Proteus mirabilis queC, 7-cyano-7-deazaguanine synthase

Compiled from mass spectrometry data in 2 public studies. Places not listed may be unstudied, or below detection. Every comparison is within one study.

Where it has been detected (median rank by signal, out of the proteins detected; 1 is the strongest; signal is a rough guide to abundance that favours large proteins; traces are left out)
  cultured cells	#590 of 1700 (1 study)
  biofilm (Proteus mirabilis with Enterococcus faecalis)	#2400 of 5000 (1 study)
  biofilm (Proteus mirabilis with Escherichia coli)	#2500 of 5300 (1 study)
  biofilm (Proteus mirabilis with Escherichia coli with Enterococcus faecalis)	#2700 of 5700 (1 study)